**Calpain-7 (CAPN7), Homo sapiens (entries 1 to 215 of 431)**

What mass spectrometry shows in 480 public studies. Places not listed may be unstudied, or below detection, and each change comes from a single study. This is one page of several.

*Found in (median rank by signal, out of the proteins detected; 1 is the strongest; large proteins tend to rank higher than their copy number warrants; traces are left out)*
small airway	rank 420 of 2600 (1 study)
alveoli	rank 330 of 1400 (1 study)
epithelium overlying fibroblastic foci	rank 590 of 2500 (1 study)
MCF7 and T47D cells	rank 1100 of 7400 (1 study)
urine	rank 720 of 2100 (6 studies, 370 to 1800)
SNU-C5 cells (Homo sapiens with Escherichia coli)	rank 1600 of 9100 (1 study)
LM2 cells	rank 1400 of 7400 (1 study)
SNU-C5 cells	rank 1600 of 8000 (1 study)
cervical squamous cell carcinoma cells	rank 1500 of 6300 (1 study)
RC-K8 cells	rank 1700 of 7800 (1 study)
D283 Med cells	rank 2000 of 9600 (1 study)
JJN-3 cells	rank 1900 of 8400 (1 study)
LS180 cells	rank 2100 of 11000 (1 study)
SaOS-2 cells	rank 1800 of 7000 (1 study)
cholangiocytes	rank 1800 of 7500 (1 study)
Huh7 cells (Homo sapiens with MERS coronavirus)	rank 1800 of 6900 (1 study)
monocyte-derived macrophages	rank 1700 of 5800 (2 studies, 520 to 2900)
U1 cells (Homo sapiens with Human immunodeficiency virus 1)	rank 1800 of 6400 (1 study)
KM12 cells	rank 1500 of 4300 (1 study)
KM12L4a cells	rank 1700 of 5600 (1 study)
BT-549 cells	rank 2000 of 7200 (2 studies, 1900 to 2100)
ovarian clear cell carcinoma cells	rank 1900 of 6100 (1 study)
VCaP cells	rank 2000 of 7100 (1 study)
A549-ACE2 cells (Homo sapiens with Severe acute respiratory syndrome-related coronavirus)	rank 1800 of 5700 (1 study)
1321N1 cells	rank 2600 of 11000 (1 study)
osteosarcoma cells	rank 2100 of 7100 (1 study)
NCI-H929 cells	rank 2500 of 8500 (1 study)
NB1 cells	rank 2500 of 8300 (2 studies, 1800 to 3100)
LS1034 cells	rank 2400 of 7900 (1 study)
OVCAR-8 cells	rank 2200 of 6600 (1 study)
K029A cells	rank 2300 of 6600 (1 study)
blood neutrophils	rank 1900 of 4500 (3 studies, 1900 to 3100)
fibroblasts (Homo sapiens with Murine respirovirus)	rank 2400 of 7300 (1 study)
osteoblasts	rank 2400 of 7100 (1 study)
GP2d cells	rank 2200 of 6200 (1 study)
CD8+ CAR-T cells	rank 2300 of 6400 (1 study)
UM-UC-3 cells	rank 2100 of 5200 (1 study)
MDA-MB-468 cells	rank 2600 of 8200 (2 studies, 2100 to 3100)
blood platelets	rank 1900 of 4100 (1 study)
Huh7 cells (Homo sapiens with SARS coronavirus)	rank 2300 of 6500 (1 study)
naive T cells	rank 2100 of 5400 (1 study)
TEX cells	rank 2400 of 6800 (1 study)
honeycomb cyst airway	rank 1700 of 3500 (1 study)
bone marrow mesenchymal stem cells	rank 2500 of 7100 (1 study)
K562 cells	rank 2500 of 6900 (17 studies, middle half 1900 to 3300)
HL-60 cells	rank 2200 of 5700 (3 studies, 1800 to 3300)
blood	rank 1700 of 3400 (1 study)
giant cell tumor of bone cells	rank 2500 of 7000 (1 study)
mammary epithelial and breast cancer cell lines	rank 2000 of 4300 (1 study)
AsPC-1 cells	rank 2500 of 6700 (1 study)
SW1463 cells	rank 2800 of 8600 (1 study)
Caki-1 cells	rank 1400 of 2200 (1 study)
Merkel cell carcinoma xenograft tumor (Homo sapiens with Mus musculus)	rank 3200 of 11000 (1 study)
thrombus	rank 1500 of 2300 (1 study)
memory T cells	rank 2300 of 5500 (1 study)
fibroblasts	rank 2400 of 6000 (2 studies, 2400 to 2500)
U937 cells	rank 2300 of 5400 (6 studies, 2100 to 3100)
MRC-5 cells	rank 2500 of 5900 (1 study)
skeletal muscle	rank 2200 of 4700 (3 studies, 2100 to 3100)
bronchial epithelial cells	rank 2400 of 5500 (1 study)
HPAC cells	rank 2500 of 6100 (1 study)
NCI-H1568 cells	rank 2800 of 7200 (1 study)
foreskin fibroblasts	rank 3100 of 9000 (1 study)
neutrophils	rank 2100 of 3900 (2 studies, 1500 to 2600)
kidney tubular epithelial cells	rank 3100 of 9200 (1 study)
synovial membrane	rank 2700 of 7000 (1 study)
colorectal cancer organoids	rank 2600 of 6200 (1 study)
bronchoalveolar lavage fluid	rank 2200 of 4600 (1 study)
A375 cells	rank 2600 of 6200 (9 studies, middle half 2300 to 3200)
NALM-6 cells	rank 3000 of 8100 (1 study)
MRC-5 cells (Homo sapiens with Simian adenovirus Y25 with Severe acute respiratory syndrome coronavirus 2)	rank 2500 of 5900 (1 study)
Ramos cells	rank 2700 of 6600 (3 studies, 1200 to 3400)
T47D cells	rank 2500 of 5700 (4 studies, 520 to 2800)
SK-MEL-28 cells	rank 3500 of 11000 (1 study)
OCI-Ly1 cells	rank 3000 of 7900 (1 study)
NCI-H1975 cells	rank 3100 of 7900 (1 study)
2-cell embryo	rank 2700 of 6100 (1 study)
Hs 578T cells	rank 2500 of 5500 (1 study)
bronchial epithelial cells (Homo sapiens with Severe acute respiratory syndrome coronavirus 2)	rank 2500 of 5400 (1 study)
cultured breast cell line	rank 2900 of 6900 (1 study)
skin	rank 2500 of 5200 (3 studies, 2400 to 3000)
HepG2 cells	rank 3000 of 7200 (15 studies, middle half 2300 to 3800)
bronchial epithelial cells (Homo sapiens with Severe acute respiratory syndrome-related coronavirus)	rank 2600 of 5400 (1 study)
macrophages	rank 2200 of 3900 (1 study)
A549-ACE2 cells (Homo sapiens with Severe acute respiratory syndrome coronavirus 2)	rank 2800 of 6000 (2 studies, 2000 to 3500)
colorectal tumor	rank 3200 of 8000 (2 studies, 1000 to 5300)
Huh7 cells	rank 3200 of 7900 (6 studies, 1800 to 4700)
DAOY cells	rank 3000 of 7000 (1 study)
JSQ-3 cells	rank 2000 of 3300 (1 study)
PSN1 cells	rank 3400 of 8900 (1 study)
RKO cells	rank 3000 of 7000 (5 studies, 1700 to 3800)
lymphoma cell lines	rank 3400 of 9100 (1 study)
22Rv1 cells	rank 3000 of 7000 (2 studies, 2700 to 3300)
A549-ACE2 cells	rank 2800 of 6000 (2 studies, 1800 to 3700)
peripheral blood mononuclear cells	rank 2800 of 6100 (4 studies, 2300 to 3700)
H460 cells	rank 2900 of 6500 (1 study)
KG-1a cells	rank 2800 of 6000 (1 study)
SCaBER cells	rank 2700 of 5400 (1 study)
pancreatic cancer cells	rank 3100 of 7000 (2 studies, 2200 to 4000)
platelets	rank 2200 of 3500 (3 studies, 1700 to 2500)
mesangial cells	rank 3100 of 6800 (1 study)
renal proximal tubular epithelial cells	rank 3200 of 7500 (1 study)
TIG-3 cells	rank 3000 of 6700 (1 study)
SQ20B cells	rank 2100 of 3200 (1 study)
BT-20 cells	rank 3400 of 8100 (1 study)
Panc 10.05 cells	rank 2800 of 5500 (1 study)
Flp-In 293 cells	rank 3300 of 7700 (1 study)
renal proximal tubular epithelial cells (Homo sapiens with BK polyomavirus)	rank 3200 of 7500 (1 study)
sperm	rank 3100 of 6800 (2 studies, 2200 to 4000)
choroid plexus organoids	rank 3000 of 6300 (1 study)
NCI-H660 cells	rank 3700 of 9500 (1 study)
DLD-1 cells	rank 3600 of 8900 (3 studies, 2100 to 4200)
Mast97 cells	rank 3500 of 8700 (1 study)
NB4 cells	rank 2900 of 6000 (1 study)
tear fluid	rank 2200 of 3200 (2 studies, 2100 to 2300)
QBI-293 cells	rank 3200 of 7000 (1 study)
urothelial cells	rank 3300 of 7500 (1 study)
Mono-Mac-6 cells	rank 3000 of 6000 (1 study)
glioma stem cells	rank 3600 of 8500 (2 studies, 3300 to 3900)
glioblastoma cells	rank 3600 of 8700 (2 studies, 2900 to 4400)
iPSC-derived microglia	rank 3200 of 6700 (2 studies, 3100 to 3300)
OV81.2 cells	rank 3300 of 7200 (1 study)
MCF-7 cells	rank 3300 of 7200 (15 studies, middle half 3100 to 4000)
bone marrow plasma cells	rank 3000 of 5900 (1 study)
EOL-1 cells	rank 3000 of 5900 (1 study)
trophectoderm-like cells	rank 3700 of 8600 (1 study)
low-grade serous ovarian cancer cells	rank 2300 of 3400 (1 study)
urothelial cells (Homo sapiens with BK polyomavirus)	rank 3400 of 7500 (1 study)
T-REx-293 cells	rank 3300 of 7100 (2 studies, 2800 to 3900)
MM6 cells	rank 3100 of 5900 (1 study)
thoracic aorta	rank 3300 of 6800 (1 study)
HCCLM3 cells	rank 3000 of 5800 (1 study)
embryonic stem cells	rank 3800 of 9300 (2 studies, 3600 to 4100)
prostate cancer cells	rank 3900 of 9600 (1 study)
MDA-MB-231 cells	rank 3200 of 6500 (12 studies, middle half 2900 to 4000)
THP-1 cells	rank 3100 of 6100 (8 studies, middle half 2700 to 3700)
LPS141 cells	rank 3600 of 8200 (1 study)
pancreatic islets	rank 3300 of 6900 (1 study)
MIA PaCa-2 cells	rank 3300 of 6900 (4 studies, 2700 to 4800)
GAMG cells	rank 3400 of 7000 (2 studies, 3100 to 3600)
patient-derived tumoroids	rank 3300 of 6600 (1 study)
HCT-15 cells	rank 3000 of 5400 (1 study)
RS4;11 cells	rank 3100 of 5800 (1 study)
ARPE-19 cells	rank 3700 of 8300 (1 study)
Flp-In T-REx 293 cells	rank 3700 of 8300 (1 study)
MM.1S cells	rank 3100 of 5900 (7 studies, 1900 to 4700)
ML-2 cells	rank 3100 of 5800 (1 study)
mesenchymal stem cells	rank 3400 of 6900 (2 studies, 3200 to 3600)
liver spheroids	rank 3200 of 5900 (1 study)
HEL92.1.7 cells	rank 3100 of 5800 (1 study)
MAST109 cells	rank 3900 of 8700 (1 study)
placenta barrier model	rank 3500 of 7000 (1 study)
HEK293T cells (Homo sapiens with Severe acute respiratory syndrome coronavirus 2)	rank 3000 of 5200 (1 study)
PC-3 cells	rank 3500 of 7200 (6 studies, 1700 to 4300)
fibroblasts (Homo sapiens with human cytomegalovirus)	rank 3400 of 6600 (1 study)
HEK293 cells	rank 3600 of 7400 (18 studies, middle half 3100 to 4100)
A375R cells	rank 3100 of 5600 (1 study)
CHME3 cells	rank 2600 of 3800 (1 study)
KCNR cells	rank 3900 of 8700 (1 study)
1BR3-hTERT cells	rank 3600 of 7400 (1 study)
T-ALL cells	rank 3700 of 7500 (1 study)
organotypic epidermis	rank 3500 of 6700 (1 study)
esophagus	rank 3300 of 5900 (2 studies, 3100 to 3500)
hepatocytes	rank 2800 of 4500 (1 study)
Huh7 cells (Homo sapiens with Severe acute respiratory syndrome coronavirus 2)	rank 3700 of 7600 (1 study)
iPSC-derived macrophages	rank 3600 of 7200 (2 studies, 3300 to 3900)
MOLM-13 cells	rank 3700 of 7600 (2 studies, 3500 to 3900)
SUM159PT cells	rank 3300 of 6000 (4 studies, 3100 to 3600)
melanoma	rank 3700 of 7400 (2 studies, 2400 to 5000)
SiHa cells (Homo sapiens with Human papillomavirus type 16)	rank 2700 of 3900 (1 study)
PL-21 cells	rank 3300 of 5700 (1 study)
breast tumor	rank 3500 of 6700 (1 study)
SH-SY5Y cells	rank 4000 of 8600 (8 studies, middle half 3500 to 4400)
monocyte-derived mature dendritic cells (Homo sapiens with Human alphaherpesvirus 2)	rank 2700 of 3800 (1 study)
BT-474 cells	rank 3400 of 6100 (3 studies, 3200 to 4100)
induced neurons	rank 3800 of 7600 (3 studies, 3500 to 4400)
pancreas	rank 3200 of 5400 (2 studies, 2700 to 3700)
WM239A cells	rank 3700 of 7200 (1 study)
MV4-11 cells	rank 3600 of 6700 (5 studies, 2300 to 4800)
MDA-MB-231-LM2 cells	rank 3300 of 5600 (1 study)
pleura	rank 3300 of 5500 (1 study)
pelvis	rank 3200 of 5400 (1 study)
iPSC-derived neurons	rank 3800 of 7500 (4 studies, 2800 to 4000)
KG-1 cells	rank 3400 of 6000 (1 study)
SK-OV-3 cells	rank 3100 of 4800 (1 study)
dermal fibroblasts	rank 3400 of 5800 (5 studies, 2500 to 4100)
HCT116 cells	rank 3600 of 6700 (15 studies, middle half 3200 to 4200)
hTERT RPE-1 cells	rank 3900 of 7800 (2 studies, 3300 to 4500)
retinal pigment epithelium	rank 3700 of 7100 (1 study)
heart left ventricle	rank 3600 of 6800 (2 studies, 3100 to 4200)
OCI-AML2 cells	rank 3500 of 6100 (1 study)
NCI-H2030 cells	rank 3600 of 6500 (2 studies, 2700 to 4400)
A549 cells (Homo sapiens with Influenza A virus)	rank 4200 of 8800 (2 studies, 3600 to 4700)
MFM223 and MDA-MB-231 cells	rank 3700 of 6900 (1 study)
iPSC-derived astrocytes (Homo sapiens with JC polyomavirus)	rank 3900 of 7600 (1 study)
AML cells	rank 3500 of 6200 (2 studies, 3400 to 3600)
pancreatic tumor	rank 4100 of 8200 (2 studies, 3700 to 4400)
U-87 MG cells	rank 4000 of 7900 (2 studies, 3900 to 4100)
soleus muscle	rank 3100 of 4700 (2 studies, 2300 to 3900)
THP-1 macrophages	rank 3400 of 5500 (4 studies, 2800 to 3900)
MCF10A cells	rank 3900 of 7400 (3 studies, 3000 to 4100)
SEM cells	rank 4100 of 8100 (1 study)
BLM cells	rank 4000 of 7700 (1 study)
Jurkat cells	rank 3900 of 7500 (7 studies, 1900 to 5200)
breast	rank 3900 of 7300 (1 study)
HEK293 Flp-In cells	rank 4200 of 8400 (1 study)
lung tumor	rank 3800 of 6800 (2 studies, 3100 to 4400)
CD4+CCR6+ T cells	rank 3200 of 5000 (1 study)
SK-MEL-147 cells	rank 4100 of 8000 (1 study)
intestinal organoid monolayers (Homo sapiens with microbial community)	rank 3600 of 6300 (1 study)
HFFF-TERT fibroblasts (Homo sapiens with human cytomegalovirus)	rank 3500 of 5800 (1 study)
embryoid bodies	rank 4500 of 9500 (1 study)
DU145 cells	rank 3600 of 6000 (1 study)
exocrine pancreas	rank 3800 of 6700 (1 study)
CD34+ hematopoietic stem/progenitor cells	rank 3900 of 7000 (1 study)